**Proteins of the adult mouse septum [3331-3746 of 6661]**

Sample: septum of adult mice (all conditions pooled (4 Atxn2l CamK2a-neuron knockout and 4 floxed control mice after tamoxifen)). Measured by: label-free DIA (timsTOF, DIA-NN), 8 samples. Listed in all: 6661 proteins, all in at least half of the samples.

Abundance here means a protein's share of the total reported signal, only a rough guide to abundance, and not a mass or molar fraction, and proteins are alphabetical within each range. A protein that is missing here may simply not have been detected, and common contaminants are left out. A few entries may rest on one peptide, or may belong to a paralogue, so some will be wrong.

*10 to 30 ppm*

| Gene name | Description | Matched species |
| --- | --- | --- |
| ABCA1 |  |  |
| ABCB1 |  |  |
| ABCB9 |  |  |
| ABCC4 |  |  |
| ABHD17A |  |  |
| ABHD17B |  |  |
| ABHD4 |  |  |
| ACE |  |  |
| ACOX1 |  |  |
| ADCY1 |  |  |
| ADCY2 |  |  |
| ADGRG1 |  |  |
| AGO3 |  |  |
| AIF1 |  |  |
| ALDH9A1 |  |  |
| AMOT |  |  |
| ANAPC4 |  |  |
| ANKRD13A |  |  |
| ANKRD63 |  |  |
| ANXA1 |  |  |
| AP3B1 |  |  |
| AP4B1 |  |  |
| APC |  |  |
| ARFGAP2 |  |  |
| ARFGEF1 |  |  |
| ARFIP1 |  |  |
| ARHGAP26 |  |  |
| ARHGEF26 |  |  |
| ATAT1 |  |  |
| ATP6AP1 |  |  |
| ATP6AP2 |  |  |
| ATP6V1C2 |  |  |
| ATP8A2 |  |  |
| ATPAF2 |  |  |
| ATXN3 |  |  |
| B3GAT3 |  | Parmotrema perforatum |
| BAG4 |  |  |
| BBS2 |  |  |
| BCAT2 |  |  |
| BGN |  |  |
| BICD1 |  |  |
| BICD2 |  |  |
| BLTP2 |  |  |
| BNIP3 |  |  |
| C1QL3 |  |  |
| CA11 |  |  |
| CACNA1A |  |  |
| CACNG3 |  |  |
| CADPS2 |  |  |
| CALCRL |  |  |
| CAMK2N2 |  |  |
| CAMTA2 |  |  |
| CAPN1 |  |  |
| CAVIN2 |  |  |
| CBLN1 |  |  |
| CBX1 |  |  |
| CCDC85C |  |  |
| CCDC90B |  |  |
| CD2AP |  |  |
| CDKN2AIP |  |  |
| CELF5 |  |  |
| CHMP1B |  |  |
| CHN1 |  |  |
| CIAO2B |  |  |
| CLPX |  |  |
| CNIH2 |  |  |
| CNPY3 |  |  |
| COASY |  |  |
| COMMD4 |  |  |
| COPS7B |  |  |
| COQ3 |  |  |
| COQ8A |  |  |
| CPD |  |  |
| CRABP1 |  |  |
| CROCC2 |  |  |
| CRYL1 |  |  |
| CSNK1A1 |  |  |
| CSNK1E |  |  |
| CSPG4 |  |  |
| CTBP2 |  |  |
| CTTNBP2NL |  |  |
| CYTH1 |  |  |
| CYTH2 |  |  |
| CZIB |  |  |
| DDX39A |  |  |
| DDX50 |  |  |
| DENND1A |  |  |
| DES |  |  |
| DGKD |  |  |
| DHX30 |  |  |
| DNAJB12 |  |  |
| DOCK11 |  |  |
| DPCD |  |  |
| DRAP1 |  |  |
| DTD2 |  |  |
| DYNC2LI1 |  |  |
| EBAG9 |  |  |
| ECHDC1 |  |  |
| EGFR |  |  |
| EGLN1 |  |  |
| EIF2B2 |  |  |
| EIF2B3 |  |  |
| EIF5A |  |  |
| ELP2 |  |  |
| ELP4 |  |  |
| EML4 |  |  |
| EPM2AIP1 |  |  |
| EPN3 |  |  |
| EPS8 |  |  |
| ETNPPL |  |  |
| EVI5L |  |  |
| EXOSC9 |  |  |
| F2 |  |  |
| F8A3 |  |  |
| FAM120C | Constitutive coactivator of PPAR-gamma-like protein 2 isoform X1 | Odobenus rosmarus |
| FAM50A |  |  |
| FBXL15 |  |  |
| FDPS |  |  |
| FKBP15 |  |  |
| FLAD1 |  |  |
| FLYWCH1 |  |  |
| FMNL1 |  |  |
| FMR1 |  |  |
| FRMD4A |  |  |
| FUBP3 |  |  |
| FXN |  |  |
| GABRB3 |  |  |
| GALNT17 |  |  |
| GCC2 |  |  |
| GDE1 |  |  |
| GDPD1 |  |  |
| GGPS1 |  |  |
| GID4 |  |  |
| GID8 |  |  |
| GIGYF2 |  |  |
| GIPC2 |  |  |
| GIT2 |  |  |
| GLCCI1 |  |  |
| GLIPR2 |  |  |
| GNB3 |  |  |
| GPANK1 |  |  |
| GRIN2A |  |  |
| GSDME |  |  |
| GTF2F2 |  |  |
| GTF3C4 |  |  |
| GYG1 |  |  |
| HADH |  |  |
| HAP1 |  |  |
| HCLS1 |  |  |
| HDGFL2 |  |  |
| HDHD3 |  |  |
| HEATR5B |  |  |
| HEBP1 |  |  |
| HECW1 |  |  |
| HECW2 |  |  |
| HERC1 |  |  |
| HEXA |  |  |
| HMGCS2 |  |  |
| HTATSF1 |  |  |
| ICA1 |  |  |
| IFT74 |  |  |
| IGF1R |  |  |
| INF2 |  |  |
| ITSN2 |  |  |
| IVNS1ABP |  |  |
| JPT2 |  |  |
| KAZN |  |  |
| KCNC3 |  |  |
| KCND2 |  |  |
| KCNJ6 |  |  |
| KIF1B |  |  |
| KLHL22 |  |  |
| KLHL3 |  |  |
| L2HGDH |  |  |
| LAMTOR5 |  |  |
| LARP7 |  |  |
| LEMD3 |  |  |
| LMAN2L |  |  |
| LPIN2 |  |  |
| LPP |  |  |
| LRBA |  |  |
| LRP8 |  |  |
| LRRC40 |  |  |
| LRRC8D |  |  |
| LRRTM1 |  |  |
| LSM1 |  |  |
| LUM |  |  |
| LYN |  |  |
| LYSMD2 |  |  |
| LYST |  |  |
| LZIC |  |  |
| MAIP1 |  |  |
| MAP3K10 |  |  |
| MAP3K7 |  |  |
| MAP7 |  |  |
| MAPKAPK5 |  |  |
| MBLAC2 |  |  |
| MCUB |  |  |
| MDGA1 |  |  |
| MFAP1 |  |  |
| MIGA2 |  |  |
| MLLT11 |  |  |
| MRPL21 |  |  |
| MRPL27 |  |  |
| MRPL41 |  |  |
| MRPS16 |  |  |
| MRS2 |  |  |
| MT-CO1 |  |  |
| MTARC2 |  |  |
| MTREX |  |  |
| MTUS2 |  |  |
| MVB12B |  |  |
| MYO7A |  |  |
| NAPEPLD |  |  |
| NBAS |  |  |
| NCLN |  |  |
| NDUFAF6 |  |  |
| NDUFAF8 |  |  |
| NELFB |  |  |
| NEO1 |  |  |
| NHSL1 |  |  |
| NLGN2 |  |  |
| NOSIP |  |  |
| NPC1 |  |  |
| NPEPL1 |  |  |
| NTMT1 |  |  |
| NUP210 |  |  |
| NYAP2 |  |  |
| ODR4 |  |  |
| OPHN1 |  |  |
| OSBPL2 |  |  |
| PAK5 |  |  |
| PALLD |  |  |
| PALM |  |  |
| PALMD |  |  |
| PBDC1 |  |  |
| PCDH7 |  |  |
| PCDH9 |  |  |
| PCIF1 |  |  |
| PCNA |  |  |
| PDCD10 |  |  |
| PDCD4 |  |  |
| PDLIM1 |  |  |
| PDPK1 |  |  |
| PEAK1 |  |  |
| PGAP1 |  |  |
| PGS1 |  |  |
| PHACTR2 |  |  |
| PIK3R2 |  |  |
| PIP5K1A |  |  |
| PISD |  |  |
| PLA2G6 |  |  |
| PLPP3 |  |  |
| PLRG1 |  |  |
| PLXNA3 |  |  |
| POLR2B |  |  |
| POLR2L |  |  |
| PPAT |  |  |
| PPIL1 |  |  |
| PPIL4 |  |  |
| PPIP5K2 |  |  |
| PPM1B |  |  |
| PPP1R12B |  |  |
| PPP1R8 |  |  |
| PPP2R2C |  |  |
| PPP4C |  |  |
| PPP4R4 |  |  |
| PRDM16 |  |  |
| PRKAB2 |  |  |
| PRKG1 |  |  |
| PRNP |  |  |
| PRRC2B |  |  |
| PSMG1 |  |  |
| PSPH |  |  |
| PTPN1 |  |  |
| PTPN3 |  |  |
| PTPRG |  |  |
| PTRH1 |  |  |
| QARS1 |  |  |
| QRICH1 |  |  |
| RAB11FIP5 |  |  |
| RAB2B |  |  |
| RAB9A |  |  |
| RABIF |  |  |
| RAF1 |  |  |
| RALGAPB |  |  |
| RALYL |  |  |
| RANBP2 |  |  |
| RAPGEFL1 |  |  |
| RAPH1 |  |  |
| RASSF2 |  |  |
| RBM12 |  |  |
| RBM22 |  |  |
| RBM26 |  |  |
| RDH13 |  |  |
| RDH5 |  |  |
| RFK |  |  |
| RGMA |  |  |
| RGS7BP |  |  |
| RIMS2 |  |  |
| RIPOR2 |  |  |
| RMND5A |  |  |
| RNF40 |  |  |
| RNMT |  |  |
| ROBO2 |  |  |
| RTN4IP1 |  |  |
| RUFY2 |  |  |
| RUNDC3B |  |  |
| SAP30L |  |  |
| SARAF |  |  |
| SASH1 |  |  |
| SCARB2 |  |  |
| SCN8A |  |  |
| SEC11C |  |  |
| SEC23B |  |  |
| SEPHS1 |  |  |
| SEPSECS |  |  |
| SEPTIN10 |  |  |
| SERINC1 |  |  |
| SERPINE2 |  |  |
| SF3B4 |  |  |
| SFXN2 |  |  |
| SH2B1 |  |  |
| SH2D5 |  |  |
| SHTN1 |  |  |
| SLC24A4 |  |  |
| SLC25A16 |  |  |
| SLC25A19 |  |  |
| SLC25A42 |  |  |
| SLU7 |  |  |
| SMARCD2 |  |  |
| SMCR8 |  |  |
| SMIM20 |  |  |
| SNRK |  |  |
| SNRPA1 |  |  |
| SNTB1 |  |  |
| SNUPN |  |  |
| SNX24 |  |  |
| SNX25 |  |  |
| SPCS2 |  |  |
| SPOCK1 |  |  |
| STAG1 |  |  |
| STAM2 |  |  |
| STARD7 |  |  |
| STAT1 |  |  |
| STK25 |  |  |
| STK26 |  |  |
| STON2 |  |  |
| STRADA |  |  |
| STX8 |  |  |
| STXBP2 |  |  |
| SUOX |  |  |
| SUPT6H |  |  |
| SV2B |  |  |
| SWAP70 |  |  |
| SYNPR |  |  |
| TAFA1 |  |  |
| TAX1BP3 |  |  |
| TBC1D15 |  |  |
| TBC1D9B |  |  |
| TBCD |  |  |
| TENM1 |  |  |
| TEX2 |  |  |
| TFRC |  |  |
| THOC3 |  |  |
| TIAM2 |  |  |
| TIMM8B |  |  |
| Tmem167a | Protein kish | Cricetulus griseus |
| TMEM177 | Transmembrane protein 177 | Nothobranchius rachovii |
| TMTC3 |  |  |
| TMUB1 |  |  |
| TNKS1BP1 |  |  |
| TNRC6B |  |  |
| TNS1 |  |  |
| TP53BP1 |  |  |
| TP53I11 |  |  |
| TRAPPC2L |  |  |
| TRPS1 |  |  |
| TTC9B |  |  |
| TTYH1 |  |  |
| TXLNA |  |  |
| UBASH3B |  |  |
| UBE2G1 |  |  |
| UBE2H |  |  |
| UBE2L3 |  |  |
| UBE4A |  |  |
| UBP1 |  |  |
| UBR7 |  |  |
| UBXN7 |  |  |
| UCKL1 |  |  |
| UFL1 |  |  |
| UNC5C |  |  |
| UNK |  |  |
| UROD |  |  |
| VLDLR |  |  |
| VPS18 |  |  |
| VPS8 |  |  |
| VWA5A |  |  |
| WDR20 |  |  |
| WDR45 |  |  |
| WDR45B |  |  |
| WRNIP1 |  |  |
| WTAP |  |  |
| WWC1 |  |  |
| WWOX |  |  |
| XPR1 |  |  |
| YTHDC2 |  |  |
| ZBTB18 |  |  |
| ZBTB20 |  |  |
| ZC3H7B |  |  |
| ZDHHC17 |  |  |
| ZEB2 |  |  |
| ZFTRAF1 |  |  |
| ZHX1 |  |  |
| ZNF185 |  |  |
| ZYG11B |  |  |